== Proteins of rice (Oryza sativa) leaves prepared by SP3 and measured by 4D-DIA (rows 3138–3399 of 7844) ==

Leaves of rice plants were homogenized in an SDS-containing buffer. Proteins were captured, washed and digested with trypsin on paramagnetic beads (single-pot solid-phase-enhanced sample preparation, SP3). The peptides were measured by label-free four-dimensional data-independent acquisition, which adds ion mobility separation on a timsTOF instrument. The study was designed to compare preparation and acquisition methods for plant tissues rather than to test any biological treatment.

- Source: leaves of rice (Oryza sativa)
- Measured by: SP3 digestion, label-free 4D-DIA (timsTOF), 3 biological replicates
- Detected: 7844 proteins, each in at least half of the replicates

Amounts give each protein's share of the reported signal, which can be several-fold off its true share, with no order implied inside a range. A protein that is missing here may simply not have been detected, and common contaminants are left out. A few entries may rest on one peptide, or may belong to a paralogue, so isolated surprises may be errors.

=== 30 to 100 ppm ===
gene name	accession	description
ABCG48	Q8GU84	ABC transporter G family member 48
ACA9	Q2QY12	Probable calcium-transporting ATPase 9, plasma membrane-type
ADF7	Q0DLA3	Actin-depolymerizing factor 7
AGPS1	Q69T99	Glucose-1-phosphate adenylyltransferase small subunit 1, chloroplastic/amyloplastic
APR1	Q6Z4A7	Probable 5'-adenylylsulfate reductase 1, chloroplastic
ASR5	Q53JF7	Abscisic stress-ripening protein 5
AT15	Q7XHC4	Acyl transferase 15
B1288B10.3	A0A5S6RAT7	DNA ligase
BSK1-2	Q336V9	Serine/threonine-protein kinase BSK1-2
CAM1-1	Q0JNS6	Calmodulin-1
CHLG	Q5W6H5	Chlorophyll synthase, chloroplastic
CYP74A2	Q7XYS3	Allene oxide synthase 2
DAD1	Q0JDK9	Dolichyl-diphosphooligosaccharide--protein glycosyltransferase subunit DAD1
EXPB11	Q6H676	Expansin-B11
FAAH	Q0JFH7	Fatty acid amide hydrolase
GCP2	A0A0N7KKA4	Glycoprotease 2
GWD3	Q2QTC2	Phosphoglucan, water dikinase, chloroplastic
HAL3	Q69K55	Phosphopantothenoylcysteine decarboxylase
HMA4	Q6H7M3	Copper-transporting ATPase HMA4
HXK2	Q2KNB9	Hexokinase-2
IDI2	Q0ITU1	Methylthioribose-1-phosphate isomerase
IRL5	Q8S7M7	Plant intracellular Ras-group-related LRR protein 5
ITPK5	Q7XBW0	Inositol-tetrakisphosphate 1-kinase 5
KATNA1	Q7F041	Katanin p60 ATPase-containing subunit A1
LAC8	Q0JHP8	Laccase-8
LOC_Os03g36790	A0A5S6R7G1	Tobamovirus multiplication protein 3, putative, expressed
LOC_Os10g06130	A0A5S6RBS1	RNA recognition motif family protein, expressed
LOC_Os11g07440	H2KW18	Alkaline/neutral invertase
LOC_Os11g08380	A3C9C8	1-aminocyclopropane-1-carboxylate oxidase
LOC_Os12g07250	Q2QX43	Cytochrome b5 heme-binding domain-containing protein
LOC_Os12g34070	Q2QPL4	Mitochondrial ribosomal protein S3, putative, expressed
LYP6	Q69T51	LysM domain-containing GPI-anchored protein LYP6
MCM5	Q6KAJ4	DNA replication licensing factor MCM5
MPK12	Q5Z9J0	Mitogen-activated protein kinase 12
MTP7	Q9LDU0	Metal tolerance protein 7
NANMT1	Q6K9X3	Nicotinate N-methyltransferase 1
ndhH	P0C337	NAD(P)H-quinone oxidoreductase subunit H, chloroplastic
NSHB4	Q94FT7	Anaerobic nitrite reductase NSHB4
OJ1004_A05.35	A0A0P0VLW4	Os02g0612900 protein
OJ1007_D04.17	A0A0N7KEM3	Anthranilate phosphoribosyltransferase
OJ1351_C05.126	Q0D8N6	N-hydroxycinnamoyl benzoyltransferase-like protein
OJ1764_D01.10	A0A0P0WLY5	Decapping nuclease
Os01g0102600	B9EYR3	Os01g0102600 protein
Os01g0184800	A0A0P0UYZ6	Os01g0184800 protein
Os01g0200000	A0A0P0UZA0	Autophagocytosis protein
Os01g0227200	A0A0P0UZX8	non-specific serine/threonine protein kinase
Os01g0290600	Q5JNT6	Putative L-cysteine desulfhydrase 2
Os01g0371500	A0A8J8Y748	glutathione transferase
Os01g0507300	A0A0P0V344	Integral membrane protein-like
Os01g0511300	A0A0P0V367	Os01g0511300 protein
Os01g0620800	A0A8J8Y151	Glycosyltransferase
Os01g0682500	B9EYM4	Os01g0682500 protein
Os01g0754100	Q0JJ87	DNA-binding protein-related-like
Os01g0776600	A0A8J8XSL5	Purple acid phosphatase
Os01g0804400	A0A9K3Y6W6	Cytochrome P450-dependent fatty acid hydroxylase
Os01g0926700	Q8S1X7	Probable glucuronosyltransferase Os01g0926700
Os01g0928800	Q5JK39	Long chain base biosynthesis protein 2d
Os01g0940800	A0A0P0VCN6	Beta-1,3-glucanase
Os01g0947000	Q0JG26	Endo-1,3-beta-glucanase
Os01g0949850	A3A1I9	glutathione transferase
Os01g0978400	Q0JFI6	Cinnamoyl CoA reductase
Os02g0109800	A0A0N7KEJ6	Kinesin light chain-like protein
Os02g0117100	A3A2G3	Os02g0117100 protein
Os02g0174200	Q0E3H7	Os02g0174200 protein
Os02g0186500	A0A0P0VFU2	Os02g0186500 protein
Os02g0190300	Q6YUU5	Putative multidrug resistance protein
Os02g0207900	A0A0P0VG76	Os02g0207900 protein
Os02g0229400	A3A4S7	Os02g0229400 protein
Os02g0491400	A0A0P0VJ84	peptidylprolyl isomerase
Os02g0608900	Q0DZN3	Os02g0608900 protein
Os02g0631000	B9F177	Os02g0631000 protein
Os02g0707900	A3AAK0	Ethylene-responsive protein-like
Os02g0712700	A0A0P0VNT4	Os02g0712700 protein
Os02g0822200	A3ACT2	Ubiquitin carboxyl-terminal hydrolase
Os03g0117800	Q10SM2	Protein-ribulosamine 3-kinase, chloroplastic
Os03g0122300	B9FAJ1	Os03g0122300 protein
Os03g0151600	A0A0N7KGL2	Os03g0151600 protein
Os03g0154000	A0A8J8XTA9	Os03g0154000 protein
Os03g0158500	A0A8J8XGZ1	YTH domain-containing family protein
Os03g0174100	Q10R21	Os03g0174100 protein
Os03g0222600	B7FAF1	Os03g0222600 protein
Os03g0269000	A0A8J8Y8N3	Os03g0269000 protein
Os03g0288300	Q0DSU1	Os03g0288300 protein
Os03g0324800	A0A8J8Y1X1	Os03g0324800 protein
Os03g0334800	Q0DS43	Os03g0334800 protein
Os03g0339100	A0A5S6RA15	Os03g0339100 protein
Os03g0340700	Q0DS08	Os03g0340700 protein
Os03g0593200	B9F9J1	Os03g0593200 protein
Os03g0661600	A3AL39	Os03g0661600 protein
Os03g0693700	Q851J8	Germin-like protein 3-3
Os03g0708600	Q53RK8	DEAD-box ATP-dependent RNA helicase 21
Os03g0849600	A0A0P0W5K7	Conserved oligomeric Golgi complex subunit 2
Os03g0857400	A0A0N7KIF3	Os03g0857400 protein
Os04g0131900	Q0JF79	OSJNBb0080H08.21 protein
Os04g0195000	A0A5S6R7C8	Vacuolar protein sorting-associated protein 41 homolog
Os04g0452400	A0A0P0WB62	Os04g0452400 protein
Os04g0472300	B9FFN8	glycerophosphodiester phosphodiesterase
Os04g0497600	A0A0P0WC11	OSJNBa0067K08.18 protein
Os04g0561500	Q0JB21	Prolyl endopeptidase
Os04g0620700	Q7XTT4	Nucleolin 2
Os04g0630400	A0A5S6RB54	OSJNBa0089N06.22 protein
Os04g0663300	A0A0P0WG29	OSJNBa0084K01.16 protein
Os04g0669500	Q0J969	Probable carboxylesterase Os04g0669500
Os05g0103600	A0A0N7KK02	Ankyrin protein
Os05g0141400	B9FH50	OBP33PEP
Os05g0168400	B9FHR2	Os05g0168400 protein
Os05g0318700	A0A0P0WKX1	Os05g0318700 protein
Os05g0382900	A0A0P0WLR9	Annexin
Os05g0415700	A0A0P0WMD4	Beta-hexosaminidase
Os05g0429700	B9FPR0	Anthranilate phosphoribosyltransferase
Os05g0437300	A0A8J8YT17	Os05g0437300 protein
Os05g0437500	Q0DHV6	Protein YIP
Os05g0475400	A0A0P0WNR9	Aminotransferase
Os05g0519500	B9FGU0	Os05g0519500 protein
Os05g0528900	B9FL94	Large ribosomal subunit protein bL9c
Os05g0529400	B9FH28	Os05g0529400 protein
Os05g0569500	Q0DFU5	Os05g0569500 protein
Os06g0101300	Q5VME8	RING-type E3 ubiquitin transferase
Os06g0115200	A0A5S6RBC0	Os06g0115200 protein
Os06g0133600	Q0DEU9	Os06g0133600 protein
Os06g0147800	B9FRH2	mitogen-activated protein kinase kinase
Os06g0168000	B7E3I2	Metaxin
Os06g0245800	B9FSH5	Alanine--tRNA ligase, chloroplastic/mitochondrial
Os06g0308300	Q5Z4M1	Os06g0308300 protein
Os06g0326900	A0A0P0WVZ8	DNA-binding protein-like
Os06g0486400	A0A0P0WX74	Os06g0486400 protein
Os06g0528600	B9FTK5	Aminopropyl transferase
Os06g0548100	A0A5S6R6U6	CPRD2
Os06g0549600	A3BCK9	CPRD2
Os06g0675700	Q653V7	Probable alpha-glucosidase Os06g0675700
Os06g0698785	C7J424	Choline monooxygenase, chloroplastic
Os07g0145400	Q0D8M6	Os07g0145400 protein
Os07g0158200	A0A0P0X2R5	Hydrolase, TatD family like protein
Os07g0438500	A0A0P0X5V3	Os07g0438500 protein
Os07g0602200	B9FYA4	Os07g0602200 protein
Os07g0626800	Q8LI32	Os07g0626800 protein
Os08g0110000	Q0J8I6	Os08g0110000 protein
Os08g0137800	A0A0P0XCD1	Os08g0137800 protein
Os08g0137900	C7J631	Os08g0137900 protein
Os08g0398000	Q0J5V9	ABC transporter
Os08g0414700	A0A0P0XG00	Trehalose 6-phosphate phosphatase
Os08g0474700	Q0J521	Protein transport protein SEC23
Os08g0486200	A0A0P0XH06	Os08g0486200 protein
Os08g0504500	A0A0P0XHL1	Os08g0504500 protein
Os08g0529100	B9G1X5	Proteasome subunit beta
Os08g0550200	A3BVI7	Protein DETOXIFICATION
Os08g0557800	A0A0P0XI81	Fatty acyl-CoA reductase
Os09g0110400	B9G242	DNA-directed RNA polymerase II
Os09g0237600	A0A0P0XKT6	Os09g0237600 protein
Os09g0284400	Q0J2X5	GrpE protein homolog
Os09g0338500	Q0J2I6	Delta-6-desaturase
Os09g0345700	Q6EQG2	Probable NADH kinase
Os09g0396300	A0A0P0XM97	Os09g0396300 protein
Os09g0415700	A0A0P0XLM8	Methyltransferase
Os09g0442300	P25778	Oryzain gamma chain
Os09g0455900	Q67TQ8	Os09g0455900 protein
Os09g0533900	Q69SG5	Endoglucanase 24
Os09g0565450	A0A0N7KRA2	Os09g0565450 protein
Os10g0101000	A0A0P0XRR0	non-specific serine/threonine protein kinase
Os10g0170000	A0A8J8YKG4	Os10g0170000 protein
Os10g0456500	B9G626	Os10g0456500 protein
Os10g0457500	Q7XDP2	Inosine triphosphate pyrophosphatase
Os10g0464400	A3C5J0	riboflavin kinase
Os10g0471350	A0A0P0XV93	RNA helicase
Os10g0492200	B9G6E4	Os10g0492200 protein
Os10g0510400	A0A0P0XWN0	Methyltransferase
Os10g0533900	B9G6R2	Os10g0533900 protein
Os10g0569300	A0A5S6RBA1	Methyltransferase
Os11g0538900	A0A8J8Y6I9	Citrate synthase
Os12g0129400	B7F8R8	Os12g0129400 protein
Os12g0173400	A0A8J8XBZ1	Os12g0173400 protein
Os12g0586400	A0A0P0YBU3	Os12g0586400 protein
Os12g0601200	B9GE43	Os12g0601200 protein
Os12g0607000	A0A8J8Y7K1	Os12g0607000 protein
Os12g0616200	Q0ILW6	50S ribosomal protein L14, chloroplastic
Os12g0636200	A0A0P0YCY6	Os12g0636200 protein
OSJNBa0039O18.8	B9FH99	Beta 1,3-glucanase
OSJNBa0049K09.17	A0A0P0XR36	Glycosyltransferase
OSJNBa0090O10.21	A0A0P0VS75	Os03g0115100 protein
OSJNBb0027B08.31	A0A5S6R9W7	Hydrolase
OSJNBb0042G06.4	Q6YWF5	Pattern formation protein GNOM
OSJNBb0093E13.11	A0A5S6R8M9	AP complex subunit sigma
OsJ_00395	A2ZPB5	Membrane insertase YidC/Oxa/ALB C-terminal domain-containing protein
OsJ_00529	B9ET25	AB hydrolase-1 domain-containing protein
OsJ_01847	B9EWV6	Plant heme peroxidase family profile domain-containing protein
OsJ_05289	A3A2W7	Glycosyltransferase 61 catalytic domain-containing protein
OsJ_05800	B9F3W5	Nuclear pore complex protein NUP205
OsJ_06593	B9EZS5	SNARE-interacting protein KEULE
OsJ_06647	A0A8J8YS75	Prefoldin subunit 1
OsJ_07197	B9F0N4	RRM domain-containing protein
OsJ_07254	B9F0Q5	Glycosyltransferase
OsJ_07798	A3A9S7	Aspartate/glutamate/uridylate kinase domain-containing protein
OsJ_08118	A3AAM6	Uncharacterized protein
OsJ_08962	B9F4M5	Fe2OG dioxygenase domain-containing protein
OsJ_09181	B9FAG7	diaminohydroxyphosphoribosylaminopyrimidine deaminase
OsJ_09330	B9FAZ2	Uncharacterized protein
OsJ_10944	B9F8J6	Major facilitator superfamily (MFS) profile domain-containing protein
OsJ_10958	B9F8K4	Uncharacterized protein
OsJ_11159	A3AIT2	Pre-mRNA-processing factor 17
OsJ_12813	B9F605	Obg-like ATPase 1
OsJ_13010	A3ANS7	Exocyst component Exo84 C-terminal domain-containing protein
OsJ_13374	A3APS4	Uncharacterized protein
OsJ_14735	B9FF32	Uncharacterized protein
OsJ_14829	A0A8J8XER1	DNA/RNA-binding protein Alba-like domain-containing protein
OsJ_15510	B9FG80	Glycosyltransferase
OsJ_15570	B9FGB1	Uncharacterized protein
OsJ_19137	B9FL15	Calreticulin
OsJ_21481	B9FTH2	Uncharacterized protein
OsJ_21920	B9FU26	Uncharacterized protein
OsJ_23024	Q6ZE11	GYF domain-containing protein
OsJ_23192	B9FVM5	valine--tRNA ligase
OsJ_24148	A0A8J8XT89	C2 domain-containing protein
OsJ_25898	B9FYW1	Uncharacterized protein
OsJ_26871	B9G0A4	serine--tRNA ligase
OsJ_28603	B9G2G8	Uncharacterized protein
OsJ_30030	A3C0P5	Glycosyltransferase
OsJ_30332	B9G520	7,8-dihydroneopterin aldolase
OsJ_32103	A3C6B8	MSP domain-containing protein
OsJ_32161	B9G6M1	Myb-like domain-containing protein
OsJ_33052	B9G9I5	Uncharacterized protein
OsJ_33427	B9GA23	Protein kinase domain-containing protein
OsJ_33908	B9GAQ2	Bifunctional dihydrofolate reductase-thymidylate synthase
OsJ_34550	B9G8G0	1-acylglycerol-3-phosphate O-acyltransferase
OsJ_34834	A0A8J8YAU5	Chitinase III C10923-rice
OsJ_35341	B9GC18	Peptidase S59 domain-containing protein
OsJ_35447	A3CFK0	Proteasome assembly chaperone 4
OsJ_35963	B9GCY8	Chloride channel protein
OsJ_36177	B9GD98	Uncharacterized protein
OsJ_37035	B9GEI0	Structural maintenance of chromosomes protein
P0021G06.113	A3BI93	Os07g0249600 protein
P0047B07.116	Q8GTK2	Carboxypeptidase
P0410E01.39-1	Q5ZDX7	Os01g0614700 protein
P0419C03.10-1	Q0E182	Os02g0475300 protein
P0432C03.10-1	A0A8U0WP26	Beta-1,3-glucanase
P0450E05.15-1	A0A0P0XP85	Os09g0514100 protein
P0470D12.125	B7EN02	Stress-related protein
P0506B12.43-1	A0A8J8YGS7	RuvB-like helicase
P0567G03.23	A0A0P0WY31	L-ascorbate oxidase
P0681F05.132	B9FXM2	Os07g0531500 protein
P0683F02.4-1	A0A0P0VAH6	Pleckstrin homology (PH) domain-containing protein-like
P0683F12.14	B9FGM3	Leucoanthocyanidin dioxygenase
P0696E01.7	A0A0N7KDD8	Hydrolase-like
P0697C12.21-1	A0A0P0V471	Os01g0565600 protein
PDIL5-1	Q10N04	Protein disulfide isomerase-like 5-1
PES	Q851S7	Pescadillo homolog
Pizh_6	A0A411DB77	AF-4 domain containing protein-like protein
PSB28	Q0JG75	Photosystem II reaction center PSB28 protein, chloroplastic
Q53RC0	Q53RC0	Uncharacterized protein
RBOHB	Q5ZAJ0	Respiratory burst oxidase homolog protein B
RCCR1	Q338P6	Red chlorophyll catabolite reductase 1, chloroplastic
RISBZ2	Q7X9A8	bZIP transcription factor RISBZ2
RPL12-2	O22386	Large ribosomal subunit protein bL12c
rps3	P0C485	Small ribosomal subunit protein uS3c
SHL2	Q8LHH9	Probable RNA-dependent RNA polymerase SHL2
SUMO1	P55857	Small ubiquitin-related modifier 1
SYP132	Q7XIE2	Syntaxin-132
TOM20	Q5JJI4	Probable mitochondrial import receptor subunit TOM20
UEL-2	Q8H0B6	Probable UDP-arabinose 4-epimerase 2
URA6	Q7XI40	UMP-CMP kinase 3
VDAC6	Q10S27	Mitochondrial outer membrane protein porin 6
VPE1	Q84LM2	Vacuolar-processing enzyme beta-isozyme 1
WDR12	Q8H594	Ribosome biogenesis protein WDR12 homolog